OsJ_10125 (Filament-like plant protein 4) in Oryza sativa

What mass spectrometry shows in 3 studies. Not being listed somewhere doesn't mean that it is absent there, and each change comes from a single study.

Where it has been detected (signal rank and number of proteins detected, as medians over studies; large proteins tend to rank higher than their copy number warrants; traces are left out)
- leaf: rank 3900 of 7700 (2 studies, 3600 to 4100)

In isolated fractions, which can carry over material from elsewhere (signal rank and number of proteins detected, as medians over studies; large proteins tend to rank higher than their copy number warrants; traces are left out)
- leaf sheath, plasma membrane: rank 140 of 1900 (1 study)
- etiolated seedling, plasma membrane: rank 180 of 1500 (1 study)
- leaf, plasma membrane: rank 310 of 2000 (1 study)

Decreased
- 150 mM NaCl (12 h) vs untreated, in leaves of two-week-old hydroponically grown rice plants: 1.9× (n=3)